Gallus gallus SHROOM2 (Shroom family member 2)

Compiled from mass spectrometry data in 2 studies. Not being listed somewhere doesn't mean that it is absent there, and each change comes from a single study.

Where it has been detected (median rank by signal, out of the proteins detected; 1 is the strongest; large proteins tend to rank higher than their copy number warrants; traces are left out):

* bursa of Fabricius (Gallus gallus with Reticuloendotheliosis virus) — rank 3300 of 5600 (1 study)
* chondrogenic micromass culture — rank 3800 of 5900 (1 study)

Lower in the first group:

* day 15 vs day 1 of chondrogenic culture, in chondrogenic micromass cultures from chicken embryonic limb bud chondroprogenitor cells: 1.6-fold (n=3)